## Arabidopsis thaliana At4g24340, At4g24340

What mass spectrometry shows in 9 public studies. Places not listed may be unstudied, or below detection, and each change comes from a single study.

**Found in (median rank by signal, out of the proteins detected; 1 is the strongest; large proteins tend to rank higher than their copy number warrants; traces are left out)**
- root; #1500 of 6600 (5 studies, 630 to 2000)
- whole plant; #2500 of 5100 (2 studies, 2400 to 2500)
- seedling; #4000 of 6800 (1 study)

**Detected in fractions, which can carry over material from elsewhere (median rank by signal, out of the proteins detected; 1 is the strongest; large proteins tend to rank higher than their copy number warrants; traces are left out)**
- rosette, apoplast; #180 of 780 (1 study)

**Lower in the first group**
- roots of 11-day-old Arabidopsis thaliana seedlings; 10 mM KNO3 vs 1 mM KNO3, in Col-0 wild type: 1.6× (n=4)
- roots of 14-day-old Arabidopsis thaliana seedlings grown on MS Gelzan plates; proUBQ10::sfGFP-MfnG (OMY-producing) vs wild type: 3.6× (n=3)
- Arabidopsis thaliana Col-0 plants; nitrogen starvation vs control with nitrogen: 2.2× (n=4)
- Arabidopsis thaliana plants; nitrogen starvation vs control with nitrogen, in atg5 knockout: 4× (n=4)
- Arabidopsis thaliana plants; nitrogen starvation vs control with nitrogen, in atg7 knockout: 5.4× (n=4)
- Arabidopsis thaliana plants; nitrogen starvation vs control with nitrogen, in atg8 nine-gene mutant: 7.6× (n=4)